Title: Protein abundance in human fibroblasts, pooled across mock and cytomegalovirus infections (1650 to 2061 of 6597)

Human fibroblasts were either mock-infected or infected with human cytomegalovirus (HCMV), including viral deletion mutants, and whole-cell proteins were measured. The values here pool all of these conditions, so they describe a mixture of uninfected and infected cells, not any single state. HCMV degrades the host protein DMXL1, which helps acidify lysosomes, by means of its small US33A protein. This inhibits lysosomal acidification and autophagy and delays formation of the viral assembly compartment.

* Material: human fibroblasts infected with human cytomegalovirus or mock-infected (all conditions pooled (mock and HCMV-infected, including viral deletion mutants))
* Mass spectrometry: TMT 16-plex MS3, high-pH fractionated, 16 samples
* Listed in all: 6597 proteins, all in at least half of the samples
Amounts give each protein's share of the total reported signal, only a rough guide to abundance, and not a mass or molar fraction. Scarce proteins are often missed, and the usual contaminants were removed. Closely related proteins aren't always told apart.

ARF4: 140 ppm; PRP4K: 140 ppm; TPM1: 140 ppm; DHRS7: 140 ppm; ARAP1: 140 ppm; RAE1: 140 ppm; ARF5: 140 ppm; GATD3: 140 ppm; KRR1: 140 ppm; HMGN5: 140 ppm; ASH2L: 140 ppm; MAPK3: 140 ppm; CHERP: 140 ppm; SYNE3: 140 ppm; CTSA: 140 ppm; EHD3: 140 ppm; THUMPD1: 140 ppm.
PSMB2: 140 ppm; CTNNBL1: 140 ppm; VPS11: 140 ppm; CBS: 140 ppm; SNRPD3: 140 ppm; PUM3: 140 ppm; GPKOW: 140 ppm; FLOT1: 140 ppm; UCHL3: 140 ppm; VWA8: 140 ppm; TTC1: 140 ppm; CRYBG1: 140 ppm; GLUL: 140 ppm; TACC2: 140 ppm; IPO9: 140 ppm; OSBPL8: 140 ppm; RUFY1: 140 ppm.
TBRG4: 140 ppm; ZFYVE16: 140 ppm; BCAT1: 140 ppm; GNL1: 140 ppm; GCC2: 140 ppm; DNAJC9: 140 ppm; PFDN6: 140 ppm; CLTB: 140 ppm; SERPINB1: 140 ppm; VPS53: 140 ppm; SOD2: 140 ppm; DIP2B: 140 ppm; NAE1: 140 ppm; GPS1: 140 ppm; PPP6R3: 140 ppm; EIF4E: 140 ppm; NEK9: 140 ppm.
EMILIN1: 140 ppm; CORO7: 140 ppm; SUN2: 140 ppm; RAB1B: 140 ppm; RAB34: 140 ppm; TRX1 from Human cytomegalovirus: 140 ppm; DCUN1D1: 140 ppm; UBR5: 140 ppm; FLOT2: 140 ppm; UBE4A: 140 ppm; VPS41: 140 ppm; NT5DC1: 140 ppm; RBM8A: 140 ppm; SPTLC1: 140 ppm; NUP50: 140 ppm; FAM50A: 140 ppm; MAP1LC3B: 140 ppm.
CWC27: 140 ppm; EXOC8: 140 ppm; IK: 140 ppm; ALDH16A1: 140 ppm; SH3BGRL3: 140 ppm; FEN1: 140 ppm; AGL: 140 ppm; ARFGAP1: 140 ppm; BPNT2: 140 ppm; PCYT1A: 140 ppm; RBBP4: 140 ppm; COG5: 140 ppm; ASAH1: 140 ppm; POP1: 140 ppm; CDKN2AIP: 140 ppm; SCARB2: 140 ppm; PDS5A: 140 ppm.
ABHD10: 140 ppm; PMPCB: 140 ppm; HSPA13: 140 ppm; ARMCX3: 140 ppm; ETHE1: 140 ppm; KDM1A: 140 ppm; PEX14: 140 ppm; COPS6: 140 ppm; CSTF3: 140 ppm; ZPR1: 130 ppm; MPHOSPH10: 130 ppm; CHD1: 130 ppm; CARMIL1: 130 ppm; SLC25A31: 130 ppm; ATAD3A: 130 ppm; NDUFA10: 130 ppm; NPC1: 130 ppm.
DYNLL1: 130 ppm; PTPN23: 130 ppm; ERLIN2: 130 ppm; NOL11: 130 ppm; GNB2: 130 ppm; LYPLA2: 130 ppm; LEMD3: 130 ppm; ATP6V0D1: 130 ppm; UTP14A: 130 ppm; ZC3H18: 130 ppm; DDX41: 130 ppm; RNF114: 130 ppm; GTF3C1: 130 ppm; WFS1: 130 ppm; STT3A: 130 ppm; SNU13: 130 ppm; EIF6: 130 ppm.
BYSL: 130 ppm; PRKCD: 130 ppm; ITPA: 130 ppm; GNL2: 130 ppm; SLMAP: 130 ppm; MAPRE3: 130 ppm; NCAPD2: 130 ppm; ABCF3: 130 ppm; GOPC: 130 ppm; RL11 from Human cytomegalovirus: 130 ppm; STOML2: 130 ppm; APPL2: 130 ppm; AMPD2: 130 ppm; XPO7: 130 ppm; CAT: 130 ppm; STXBP3: 130 ppm; ASMTL: 130 ppm.
PTPA: 130 ppm; KIF2A: 130 ppm; CDK5RAP3: 130 ppm; TRIP10: 130 ppm; LUC7L3: 130 ppm; RBM17: 130 ppm; HDAC1: 130 ppm; SDF2L1: 130 ppm; GMDS: 130 ppm; CNPY2: 130 ppm; EMD: 130 ppm; VPS33B: 130 ppm; NOC2L: 130 ppm; SF3A2: 130 ppm; TM9SF4: 130 ppm; DIS3L2: 130 ppm; ALG5: 130 ppm.
HMGN1: 130 ppm; EFHD2: 130 ppm; MYG1: 130 ppm; PTGR1: 130 ppm; EBNA1BP2: 130 ppm; SPTBN2: 130 ppm; PTRH2: 130 ppm; PGRMC2: 130 ppm; NT5C3A: 130 ppm; SRPRB: 130 ppm; SLIRP: 130 ppm; CPT1A: 130 ppm; BRD4: 130 ppm; ZNF622: 130 ppm; ANP32E: 130 ppm; NDRG3: 130 ppm; UTP4: 130 ppm.
NUP88: 130 ppm; RAB8A: 130 ppm; EIF2B2: 130 ppm; GNA13: 130 ppm; DHX16: 130 ppm; CTTNBP2NL: 130 ppm; MAPRE2: 130 ppm; ZCCHC8: 130 ppm; SEC24A: 130 ppm; HERC4: 130 ppm; FAM98B: 130 ppm; CSTF2T: 130 ppm; SLC25A6: 130 ppm; DERA: 130 ppm; H2AZ1: 130 ppm; SRP19: 130 ppm; MRPS27: 130 ppm.
CRYBG3: 130 ppm; NOC3L: 130 ppm; EIF2B1: 130 ppm; EIF1B: 130 ppm; NOP14: 130 ppm; VPS33A: 130 ppm; GSK3A: 130 ppm; BCAS2: 130 ppm; LIG3: 130 ppm; STT3B: 130 ppm; SRSF9: 130 ppm; MAP7D1: 130 ppm; ACSF2: 130 ppm; TNS1: 130 ppm; BOP1: 130 ppm; ALDH3A2: 130 ppm; PGRMC1: 130 ppm.
LSM2: 130 ppm; MBNL1: 130 ppm; GGCT: 130 ppm; KPNA4: 130 ppm; ATP13A1: 130 ppm; PTGES2: 130 ppm; CIAPIN1: 130 ppm; FDFT1: 130 ppm; MRPL12: 130 ppm; WTAP: 130 ppm; TJP2: 130 ppm; PGP: 120 ppm; ELMO2: 120 ppm; PFN2: 120 ppm; IFIT2: 120 ppm; POLR2E: 120 ppm; HS1BP3: 120 ppm.
HIBCH: 120 ppm; DFFA: 120 ppm; PKLR: 120 ppm; UL70 from Human cytomegalovirus: 120 ppm; SIN3A: 120 ppm; CERT1: 120 ppm; TOR1AIP2: 120 ppm; MRPL1: 120 ppm; SSR1: 120 ppm; UBFD1: 120 ppm; ATG3: 120 ppm; OSBPL3: 120 ppm; PSMD10: 120 ppm; TRAPPC11: 120 ppm; ITSN2: 120 ppm; TUBGCP2: 120 ppm; DDX3Y: 120 ppm.
CKAP2: 120 ppm; DOCK10: 120 ppm; US24 from Human cytomegalovirus: 120 ppm; GNL3: 120 ppm; DDX47: 120 ppm; TRM2 from Human cytomegalovirus: 120 ppm; P3H3: 120 ppm; DOCK1: 120 ppm; BCCIP: 120 ppm; ARFGAP3: 120 ppm; FAHD1: 120 ppm; LAMB2: 120 ppm; FABP5: 120 ppm; HEXA: 120 ppm; THOC1: 120 ppm; ABR: 120 ppm; STIM1: 120 ppm.
ATP1A3: 120 ppm; PAPSS2: 120 ppm; TSC1: 120 ppm; RAB2A: 120 ppm; TANC1: 120 ppm; ITPR3: 120 ppm; VIPAS39: 120 ppm; GTF2F2: 120 ppm; PTCD3: 120 ppm; POFUT1: 120 ppm; RNF40: 120 ppm; ADGRE5: 120 ppm; M6PR: 120 ppm; PPP3R1: 120 ppm; DNAJA3: 120 ppm; SRSF2: 120 ppm; CCDC6: 120 ppm.
MCCC1: 120 ppm; UBE3A: 120 ppm; TP53I3: 120 ppm; ARMC6: 120 ppm; HNRNPH2: 120 ppm; PTMS: 120 ppm; GGH: 120 ppm; CDK5RAP2: 120 ppm; SMARCD2: 120 ppm; SMG8: 120 ppm; MOGS: 120 ppm; CD9: 120 ppm; MRPS22: 120 ppm; PSMD9: 120 ppm; CPT2: 120 ppm; WDR70: 120 ppm; RIGI: 120 ppm.
CCDC124: 120 ppm; THOC5: 120 ppm; SDAD1: 120 ppm; MICALL1: 120 ppm; LRSAM1: 120 ppm; UROD: 120 ppm; PML: 120 ppm; TFAM: 120 ppm; NMT2: 120 ppm; LRBA: 120 ppm; NDUFB10: 120 ppm; H2BC20P: 120 ppm; SCAF4: 120 ppm; EIF2D: 120 ppm; PRPF31: 120 ppm; RMDN1: 120 ppm; PDHX: 120 ppm.
PON2: 120 ppm; GORASP2: 120 ppm; CFDP1: 120 ppm; SFXN3: 120 ppm; TKFC: 120 ppm; CBX5: 120 ppm; TDRD7: 120 ppm; SMG1: 120 ppm; DBT: 120 ppm; MRPL37: 120 ppm; SNX8: 120 ppm; TM9SF2: 120 ppm; TTC4: 120 ppm; WDR75: 120 ppm; TMX1: 120 ppm; ATL2: 120 ppm; FKBP7: 120 ppm.
TSFM: 120 ppm; OXCT1: 120 ppm; NFS1: 120 ppm; GALE: 120 ppm; GRHPR: 120 ppm; RPRD1B: 120 ppm; MICAL1: 120 ppm; MAT2B: 120 ppm; LZIC: 120 ppm; PRKAR1A: 120 ppm; ZZEF1: 120 ppm; WDR36: 120 ppm; TMTC3: 120 ppm; RAD21: 120 ppm; PBDC1: 120 ppm; SCPEP1: 120 ppm; ANO10: 120 ppm.
CYP51A1: 120 ppm; AARSD1: 120 ppm; ADI1: 120 ppm; EHBP1: 120 ppm; EDF1: 120 ppm; VPS45: 120 ppm; LYN: 120 ppm; PPWD1: 120 ppm; ITGA2: 120 ppm; MRPS31: 120 ppm; FBLN2: 120 ppm; RTF1: 120 ppm; TBL2: 120 ppm; UBQLN2: 110 ppm; TPMT: 110 ppm; ADA: 110 ppm; RAP1B: 110 ppm.
PRKAB1: 110 ppm; TIAL1: 110 ppm; SNAP29: 110 ppm; TSC2: 110 ppm; NKRF: 110 ppm; GMPPB: 110 ppm; FHIP2A: 110 ppm; PCYOX1: 110 ppm; SQSTM1: 110 ppm; TRIM33: 110 ppm; ASAP1: 110 ppm; MMUT: 110 ppm; MMS19: 110 ppm; POLR3A: 110 ppm; NDUFS3: 110 ppm; OAS3: 110 ppm; JPT1: 110 ppm.
IMPDH1: 110 ppm; GMPPA: 110 ppm; SMTN: 110 ppm; OCRL: 110 ppm; EXD2: 110 ppm; CDK5: 110 ppm; AKAP8: 110 ppm; ZC3H14: 110 ppm; SHTN1: 110 ppm; MCAM: 110 ppm; TBC1D9B: 110 ppm; SMARCAD1: 110 ppm; PPP6C: 110 ppm; MDC1: 110 ppm; MCFD2: 110 ppm; SAP18: 110 ppm; TNPO3: 110 ppm.
LAS1L: 110 ppm; ZFYVE1: 110 ppm; ARPC5L: 110 ppm; RBM27: 110 ppm; TOR1A: 110 ppm; SAMM50: 110 ppm; ACOX1: 110 ppm; GFUS: 110 ppm; UBA5: 110 ppm; DHX38: 110 ppm; SMARCE1: 110 ppm; TK1: 110 ppm; PRRC2B: 110 ppm; PRKACA: 110 ppm; DPM1: 110 ppm; PAK1IP1: 110 ppm; GLB1: 110 ppm.
STK39: 110 ppm; HSPA12A: 110 ppm; CAVIN3: 110 ppm; SLC4A1AP: 110 ppm.